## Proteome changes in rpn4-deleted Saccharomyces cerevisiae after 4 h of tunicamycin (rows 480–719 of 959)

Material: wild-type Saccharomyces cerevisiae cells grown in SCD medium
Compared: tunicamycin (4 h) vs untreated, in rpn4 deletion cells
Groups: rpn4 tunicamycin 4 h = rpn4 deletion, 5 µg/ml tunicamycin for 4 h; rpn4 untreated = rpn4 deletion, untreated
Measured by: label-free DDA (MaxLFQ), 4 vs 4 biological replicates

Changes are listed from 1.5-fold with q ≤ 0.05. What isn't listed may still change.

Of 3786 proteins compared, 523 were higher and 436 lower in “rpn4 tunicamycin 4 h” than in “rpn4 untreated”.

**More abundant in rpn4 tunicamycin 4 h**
ATPase histone chaperone YTA7 (YTA7)	2.2x, 4/4 agree
Dual specificity protein kinase YAK1 (YAK1)	2.2x, 4/4 agree
Uncharacterized trans-sulfuration enzyme YHR112C (YHR112C)	2.2x, 4/4 agree
Succinate--CoA ligase [ADP-forming] subunit beta, mitochondrial (LSC2)	2.2x, 4/4 agree
Trehalose-phosphatase (TPS2)	2.2x, 4/4 agree
NADPH-dependent aldose reductase GRE3 (GRE3)	2.2x, 4/4 agree
ADP-ribosylation factor-binding protein GGA1 (GGA1)	2.2x, 4/4 agree
Uncharacterized protein MRP8 (MRP8)	2.2x, 4/4 agree
Saccharopepsin (PEP4)	2.2x, 4/4 agree
Protein PET10 (PET10)	2.2x, 4/4 agree
Killer toxin-resistance protein 5 (KRE5)	2.2x, 4/4 agree
Heat shock protein homolog SSE2 (SSE2)	2.2x, 4/4 agree
Mitochondrial outer membrane protein OM14 (OM14)	2.2x, 4/4 agree
Glutaredoxin-1 (GRX1)	2.2x, 4/4 agree
Putative glucokinase-2 (EMI2)	2.2x, 4/4 agree
Type 2A phosphatase-associated protein 42 (TAP42)	2.2x, 4/4 agree
Protein SKG3 (SKG3)	2.2x, 4/4 agree
Glycerol-3-phosphate O-acyltransferase 2 (GPT2)	2.2x, 4/4 agree
Nicotinamide/nicotinic acid mononucleotide adenylyltransferase 2 (NMA2)	2.2x, 4/4 agree
Ubiquitin-conjugating enzyme E2-24 kDa (UBC8)	2.2x, 4/4 agree
Endoplasmic reticulum transmembrane protein 1 (YET1)	2.2x, 4/4 agree
Uncharacterized membrane protein YGR026W (YGR026W)	2.2x, 4/4 agree
Acyl-CoA-binding protein (ACB1)	2.2x, 4/4 agree
Peroxiredoxin TSA1 (TSA1)	2.1x, 4/4 agree
Guanine nucleotide-binding protein alpha-2 subunit (GPA2)	2.1x, 4/4 agree
Cytosolic neutral trehalase (NTH1)	2.1x, 4/4 agree
Putative glutamine amidotransferase YLR126C (YLR126C)	2.1x, 4/4 agree
UBX domain-containing protein 5 (UBX5)	2.1x, 4/4 agree
Inositol-3-phosphate synthase (INO1)	2.1x, 4/4 agree
Protein SAP1 (SAP1)	2.1x, 4/4 agree
Protein disulfide-isomerase MPD1 (MPD1)	2.1x, 4/4 agree
Probable 26S proteasome regulatory subunit p27 (NAS2)	2.1x, 4/4 agree
Mannosyl phosphorylinositol ceramide synthase regulatory protein CSG2 (CSG2)	2.1x, 4/4 agree
Heat shock protein 42 (HSP42)	2.1x, 4/4 agree
Peptidyl-prolyl cis-trans isomerase B (CPR2)	2.1x, 4/4 agree
Manganese transporter SMF1 (SMF1)	2.1x, 4/4 agree
Aldehyde dehydrogenase [NAD(P)+] 1 (ALD2)	2.1x, 4/4 agree
Protein OPY2 (OPY2)	2.1x, 4/4 agree
Glycerophosphocholine phosphodiesterase GDE1 (GDE1)	2.1x, 4/4 agree
Uncharacterized transporter YBR287W (YBR287W)	2.1x, 4/4 agree
Sulfiredoxin (SRX1)	2x, 3/3 agree
Mitochondrial Rho GTPase 1 (GEM1)	2x, 4/4 agree
ER-derived vesicles protein ERV29 (ERV29)	2x, 4/4 agree
Endoplasmic reticulum transmembrane protein 3 (YET3)	2x, 4/4 agree
Cytochrome c peroxidase, mitochondrial (CCP1)	2x, 4/4 agree
Dehydrodolichyl diphosphate synthase complex subunit NUS1 (NUS1)	2x, 4/4 agree
Heat shock protein 70 homolog LHS1 (LHS1)	2x, 4/4 agree
Probable quinone oxidoreductase (ZTA1)	2x, 4/4 agree
Probable aminopeptidase YDR415C (YDR415C)	2x, 4/4 agree
Potassium-activated aldehyde dehydrogenase, mitochondrial (ALD4)	2x, 4/4 agree
mRNA cleavage and polyadenylation factor CLP1 (CLP1)	2x, 4/4 agree
HMG2-induced ER-remodeling protein 1 (HER1)	2x, 4/4 agree
Putative pyridoxal reductase (YPR127W)	2x, 4/4 agree
U1 SNP1-associating protein 1 (USA1)	2x, 4/4 agree
Outer mitochondrial transmembrane helix translocase (MSP1)	2x, 4/4 agree
Glutamine sensor PIB2 (PIB2)	2x, 4/4 agree
Nucleoside diphosphate kinase (YNK1)	2x, 4/4 agree
Initiation-specific alpha-1,6-mannosyltransferase (OCH1)	2x, 4/4 agree
Lipid droplet hydrolase 1 (LDH1)	2x, 4/4 agree
Altered inheritance of mitochondria protein 23, mitochondrial (AIM23)	2x, 4/4 agree
NADPH dehydrogenase 2 (OYE2)	2x, 4/4 agree
Enolase 1 (ENO1)	1.9x, 4/4 agree
Succinate dehydrogenase assembly factor 4, mitochondrial (SDH8)	1.9x, 4/4 agree
ULP1-interacting protein 3 (UIP3)	1.9x, 4/4 agree
Thioredoxin-3, mitochondrial (TRX3)	1.9x, 4/4 agree
Serine/threonine-protein kinase CAK1 (CAK1)	1.9x, 4/4 agree
Calcium/calmodulin-dependent protein kinase I (CMK1)	1.9x, 4/4 agree
Uncharacterized protein YDR476C (YDR476C)	1.9x, 4/4 agree
Mannose-6-phosphate isomerase (PMI40)	1.9x, 4/4 agree
Protein ECM30 (ECM30)	1.9x, 4/4 agree
Ubiquitin fusion degradation protein 1 (UFD1)	1.9x, 4/4 agree
Transcriptional modulator WTM1 (WTM1)	1.9x, 4/4 agree
Prenylated Rab acceptor 1 (YIP3)	1.9x, 4/4 agree
Dihydroxyacetone kinase 1 (DAK1)	1.9x, 4/4 agree
GTPase-activating protein GYP2 (MDR1)	1.9x, 4/4 agree
Negative growth regulatory protein NGR1 (NGR1)	1.9x, 4/4 agree
Auxilin-like clathrin uncoating factor SWA2 (SWA2)	1.9x, 4/4 agree
Phosphatidic acid phosphohydrolase 1 (PAH1)	1.9x, 4/4 agree
Protein GLC8 (GLC8)	1.9x, 4/4 agree
Suppressor protein MPT5 (MPT5)	1.9x, 4/4 agree
Alpha-1,2 mannosyltransferase KTR1 (KTR1)	1.9x, 4/4 agree
Regulator of the glycerol channel 1 (RGC1)	1.9x, 4/4 agree
Serine/threonine-protein kinase HAL5 (HAL5)	1.9x, 4/4 agree
SWI5-dependent HO expression protein 4 (SHE4)	1.9x, 4/4 agree
Kynureninase (BNA5)	1.9x, 4/4 agree
Dol-P-Man:Man(7)GlcNAc(2)-PP-Dol alpha-1,6-mannosyltransferase (ALG12)	1.9x, 4/4 agree
GID complex subunit 7 (GID7)	1.9x, 4/4 agree
Serine/threonine-protein kinase PSK2 (PSK2)	1.9x, 4/4 agree
Proteasome assembly chaperone 2 (ADD66)	1.9x, 4/4 agree
Isocitrate dehydrogenase [NADP] cytoplasmic (IDP2)	1.9x, 4/4 agree
Serine/threonine-protein kinase RIM11/MSD1 (RIM11)	1.9x, 4/4 agree
ERAD-associated E3 ubiquitin-protein ligase component HRD3 (HRD3)	1.9x, 4/4 agree
Peptidyl-prolyl cis-trans isomerase FPR2 (FPR2)	1.9x, 4/4 agree
A1 cistron-splicing factor AAR2 (AAR2)	1.8x, 4/4 agree
SNF1 protein kinase subunit beta-3 (GAL83)	1.8x, 4/4 agree
MIOREX complex component 2 (COQ11)	1.8x, 4/4 agree
Protein disulfide isomerase MPD2 (MPD2)	1.8x, 4/4 agree
Triacylglycerol lipase 4 (TGL4)	1.8x, 4/4 agree
Long chronological lifespan protein 2 (LCL2)	1.8x, 4/4 agree
Transcription factor tau 60 kDa subunit (TFC8)	1.8x, 3/3 agree
Fatty aldehyde dehydrogenase HFD1 (HFD1)	1.8x, 4/4 agree
Man(5)GlcNAc(2)-PP-dolichol translocation protein RFT1 (RFT1)	1.8x, 4/4 agree
Lipid-anchored plasma membrane protein CPP1 (CPP1)	1.8x, 4/4 agree
Probable mannosyltransferase YUR1 (YUR1)	1.8x, 3/3 agree
GLC7-interacting protein 4 (GIP4)	1.8x, 4/4 agree
ER-localized J domain-containing protein 5 (ERJ5)	1.8x, 4/4 agree
Vacuolar amino acid transporter 6 (AVT6)	1.8x, 3/3 agree
MEMO1 family protein MHO1 (MHO1)	1.8x, 4/4 agree
Homocysteine/cysteine synthase (MET17)	1.8x, 4/4 agree
Protein BNI1 (BNI1)	1.8x, 4/4 agree
Probable metalloreductase AIM14 (AIM14)	1.8x, 4/4 agree
Putative serine/threonine-protein kinase YPL150W (YPL150W)	1.8x, 4/4 agree
Oxidation resistance protein 1 (OXR1)	1.8x, 4/4 agree
RNA exonuclease 3 (REX3)	1.8x, 4/4 agree
CRAL-TRIO domain-containing protein YKL091C (YKL091C)	1.8x, 4/4 agree
Transposon Ty2-C Gag polyprotein (TY2A-C)	1.8x, 4/4 agree
mRNA stability protein IGO1 (IGO1)	1.8x, 4/4 agree
SED5-binding protein 2 (SFB2)	1.8x, 4/4 agree
Thiosulfate:glutathione sulfurtransferase (RDL1)	1.8x, 4/4 agree
Peroxisomal membrane protein PEX30 (PEX30)	1.8x, 4/4 agree

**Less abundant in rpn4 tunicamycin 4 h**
Eukaryotic translation initiation factor 6 (TIF6)	1.7x, 4/4 agree
Exosome complex protein LRP1 (LRP1)	1.7x, 4/4 agree
Zinc finger protein GIS2 (GIS2)	1.7x, 4/4 agree
Squalene epoxidase ERG1 (ERG1)	1.7x, 4/4 agree
Small ribosomal subunit protein uS8B (RPS22B/RPS22A)	1.7x, 4/4 agree
Small ribosomal subunit protein uS17B (RPS11B/RPS11A)	1.7x, 4/4 agree
General transcription and DNA repair factor IIH subunit TFB4 (TFB4)	1.7x, 4/4 agree
U3 small nucleolar RNA-associated protein 9 (UTP9)	1.7x, 4/4 agree
Large ribosomal subunit protein eL18B (RPL18B/RPL18A)	1.7x, 4/4 agree
NET1-associated nuclear protein 1 (NAN1)	1.7x, 4/4 agree
Large ribosomal subunit protein eL21A (RPL21A)	1.7x, 4/4 agree
Glutamine synthetase (GLN1)	1.7x, 4/4 agree
rRNA processing protein RCL1 (RCL1)	1.7x, 4/4 agree
Small ribosomal subunit protein eS26A (RPS26A)	1.7x, 4/4 agree
Constitutive acid phosphatase (PHO3)	1.7x, 4/4 agree
ATP-dependent RNA helicase DBP6 (DBP6)	1.7x, 4/4 agree
Ribosome biogenesis protein NOP53 (NOP53)	1.7x, 4/4 agree
Protein farnesyltransferase subunit beta (RAM1)	1.7x, 3/3 agree
Pre-rRNA-processing protein IPI3 (IPI3)	1.7x, 4/4 agree
Ribonuclease P/MRP protein subunit POP5 (POP5)	1.7x, 3/3 agree
Small ribosomal subunit protein eS6B (RPS6B/RPS6A)	1.7x, 4/4 agree
Small ribosomal subunit protein eS10A (RPS10A/RPS10B)	1.7x, 4/4 agree
Coronin-like protein (CRN1)	1.7x, 4/4 agree
ATP-dependent rRNA helicase SPB4 (SPB4)	1.7x, 4/4 agree
Dimethyladenosine transferase (DIM1)	1.7x, 4/4 agree
Small ribosomal subunit protein eS7A (RPS7A)	1.7x, 4/4 agree
Zinc finger chaperone ZPR1 (ZPR1)	1.7x, 4/4 agree
2-(3-amino-3-carboxypropyl)histidine synthase subunit 2 (DPH2)	1.7x, 4/4 agree
Nucleolar protein 6 (NOP6)	1.7x, 4/4 agree
DNA-directed RNA polymerase I subunit RPA135 (RPA135)	1.7x, 4/4 agree
Ribosomal RNA-processing protein 17 (RRP17)	1.7x, 4/4 agree
tRNA pseudouridine(38/39) synthase (DEG1)	1.7x, 4/4 agree
Homocitrate synthase, cytosolic isozyme (LYS20)	1.7x, 4/4 agree
U3 small nucleolar RNA-associated protein 20 (UTP20)	1.7x, 4/4 agree
Non-classical export protein 2 (NCE102)	1.7x, 4/4 agree
Large ribosomal subunit protein uL1B (RPL1B/RPL1A)	1.7x, 4/4 agree
Homocitrate dehydratase, mitochondrial (ACO2)	1.7x, 4/4 agree
U3 small nucleolar RNA-associated protein 14 (UTP14)	1.7x, 4/4 agree
Ribosome biogenesis protein NSA1 (NSA1)	1.7x, 4/4 agree
GMP synthase [glutamine-hydrolyzing] (GUA1)	1.7x, 4/4 agree
Small ribosomal subunit protein uS8m (MRPS8)	1.7x, 4/4 agree
Serine/threonine-protein phosphatase T (PPT1)	1.6x, 4/4 agree
Translation machinery-associated protein 22 (TMA22)	1.6x, 4/4 agree
rRNA-processing protein EBP2 (EBP2)	1.6x, 4/4 agree
Acetylornithine aminotransferase, mitochondrial (ARG8)	1.6x, 4/4 agree
Large ribosomal subunit protein eL38 (RPL38)	1.6x, 4/4 agree
Small ribosomal subunit protein eS8B (RPS8B/RPS8A)	1.6x, 4/4 agree
Small ribosomal subunit protein uS17m (MRPS17)	1.6x, 4/4 agree
Ethanolamine kinase (EKI1)	1.6x, 2/2 agree
Phospho-2-dehydro-3-deoxyheptonate aldolase, tyrosine-inhibited (ARO4)	1.6x, 4/4 agree
DNA-directed RNA polymerase III subunit RPC8 (RPC25)	1.6x, 4/4 agree
Large ribosomal subunit protein eL6B (RPL6B)	1.6x, 4/4 agree
Valine/tyrosine/tryptophan amino-acid permease 1 (TAT1)	1.6x, 4/4 agree
Kinetochore-associated protein NNF1 (NNF1)	1.6x, 3/3 agree
Pre-rRNA-processing protein ESF1 (ESF1)	1.6x, 4/4 agree
tRNA (34-2'-O)-methyltransferase regulator RTT10 (RTT10)	1.6x, 4/4 agree
Large ribosomal subunit protein uL15 (RPL28)	1.6x, 4/4 agree
Small ribosomal subunit protein eS7B (RPS7B)	1.6x, 4/4 agree
Nucleolar protein 12 (NOP12)	1.6x, 4/4 agree
Large ribosomal subunit protein uL11B (RPL12B/RPL12A)	1.6x, 4/4 agree
tRNA (guanine-N(7)-)-methyltransferase (TRM8)	1.6x, 4/4 agree
Nucleolar protein 56 (NOP56)	1.6x, 4/4 agree
RNA cytidine acetyltransferase (KRE33)	1.6x, 4/4 agree
Large ribosomal subunit protein uL13A (RPL16A)	1.6x, 4/4 agree
5'-deoxynucleotidase YBR242W (YBR242W)	1.6x, 4/4 agree
Small ribosomal subunit protein uS11m (MRPS18)	1.6x, 4/4 agree
tRNA (guanine(10)-N(2))-methyltransferase (TRM11)	1.6x, 4/4 agree
Argininosuccinate synthase (ARG1)	1.6x, 4/4 agree
Large ribosomal subunit protein uL6A (RPL9A)	1.6x, 4/4 agree
U3 small nucleolar RNA-associated protein 6 (UTP6)	1.6x, 4/4 agree
Small ribosomal subunit protein eS27B (RPS27B/RPS27A)	1.6x, 4/4 agree
Small ribosomal subunit protein eS1B (RPS1B)	1.6x, 4/4 agree
Large ribosomal subunit protein uL2B (RPL2B/RPL2A)	1.6x, 4/4 agree
Small ribosomal subunit protein eS17B (RPS17B/RPS17A)	1.6x, 4/4 agree
Periodic tryptophan protein 1 (PWP1)	1.6x, 4/4 agree
Large ribosomal subunit protein uL16 (RPL10)	1.6x, 4/4 agree
Adenosine kinase (ADO1)	1.6x, 4/4 agree
Obg-like ATPase 1 (OLA1)	1.6x, 4/4 agree
Large ribosomal subunit protein uL10 (RPP0)	1.6x, 4/4 agree
ATP-dependent RNA helicase DRS1 (DRS1)	1.6x, 4/4 agree
Suppressor protein STM1 (STM1)	1.6x, 4/4 agree
Ribosome assembly protein RRB1 (RRB1)	1.6x, 4/4 agree
Putative proline--tRNA ligase YHR020W (YHR020W)	1.6x, 4/4 agree
Rab proteins geranylgeranyltransferase component A (MRS6)	1.6x, 4/4 agree
Ribosome biogenesis protein RPF2 (RPF2)	1.6x, 4/4 agree
Small ribosomal subunit protein eS30B (RPS30B/RPS30A)	1.6x, 4/4 agree
U3 small nucleolar RNA-associated protein 25 (UTP25)	1.6x, 4/4 agree
Cytokinesis protein 3 (CYK3)	1.6x, 4/4 agree
DNA-directed RNA polymerases I, II, and III subunit RPABC5 (RPB10)	1.6x, 4/4 agree
Small ribosomal subunit protein uS15 (RPS13)	1.6x, 4/4 agree
Ribonuclease H2 subunit C (RNH203)	1.6x, 2/2 agree
Serine/arginine (SR)-type shuttling mRNA binding protein GBP2 (GBP2)	1.6x, 4/4 agree
S-adenosyl-L-methionine-dependent tRNA 4-demethylwyosine synthase (TYW1)	1.6x, 4/4 agree
Large ribosomal subunit protein eL36A (RPL36A)	1.6x, 4/4 agree
DNA-directed RNA polymerases I, II, and III subunit RPABC4 (RPC10)	1.6x, 4/4 agree
Small ribosomal subunit protein eS4B (RPS4B/RPS4A)	1.6x, 4/4 agree
Small ribosomal subunit protein uS9B (RPS16B/RPS16A)	1.6x, 4/4 agree
Histidine protein methyltransferase 1 (HPM1)	1.6x, 4/4 agree
27S pre-rRNA (guanosine(2922)-2'-O)-methyltransferase (SPB1)	1.6x, 4/4 agree
Ribosome-interacting GTPase 2 (RBG2)	1.6x, 4/4 agree
Small ribosomal subunit protein eS25A (RPS25A)	1.6x, 4/4 agree
Large ribosomal subunit protein eL20B (RPL20B/RPL20A)	1.6x, 4/4 agree
Large ribosomal subunit protein eL31A (RPL31A)	1.6x, 4/4 agree
tRNA (guanine(26)-N(2))-dimethyltransferase, mitochondrial (TRM1)	1.6x, 4/4 agree
Something about silencing protein 10 (SAS10)	1.6x, 4/4 agree
Small ribosomal subunit protein uS5 (RPS2)	1.6x, 4/4 agree
Large ribosomal subunit protein uL18 (RPL5)	1.6x, 4/4 agree
2-isopropylmalate synthase 2, mitochondrial (LEU9)	1.6x, 4/4 agree
Large ribosomal subunit protein bL19m (IMG1)	1.6x, 4/4 agree
Large ribosomal subunit protein eL14B (RPL14B/RPL14A)	1.6x, 4/4 agree
Small ribosomal subunit protein uS2A (RPS0A)	1.6x, 4/4 agree
Mitochondrial import receptor subunit TOM20 (TOM20)	1.6x, 4/4 agree
ARF guanine-nucleotide exchange factor 1 (GEA1)	1.6x, 3/3 agree
Large ribosomal subunit protein eL13B (RPL13B)	1.6x, 4/4 agree
Small ribosomal subunit protein eS24B (RPS24B/RPS24A)	1.6x, 4/4 agree
Probable pyridoxal 5'-phosphate synthase subunit SNZ2 (SNZ2/SNZ3)	1.6x, 4/4 agree
Large ribosomal subunit protein eL6A (RPL6A)	1.6x, 4/4 agree
DNA-directed RNA polymerases I and III subunit RPAC2 (RPC19)	1.6x, 4/4 agree
Protein arginine N-methyltransferase 1 (HMT1)	1.6x, 4/4 agree
Ribosome biogenesis protein TSR1 (TSR1)	1.6x, 4/4 agree